== INTS11 (Integrator complex subunit 11) in Chlorocebus sabaeus ==

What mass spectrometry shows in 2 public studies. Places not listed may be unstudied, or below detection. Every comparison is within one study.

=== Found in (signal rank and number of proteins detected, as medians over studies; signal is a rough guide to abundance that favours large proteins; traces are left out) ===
* COS-7 cells  no. 2100 of 7900 (1 study)
* Vero E6 cells  no. 3600 of 6100 (1 study)
* Vero E6 cells (Chlorocebus sabaeus with Severe acute respiratory syndrome coronavirus 2)  no. 3700 of 6100 (1 study)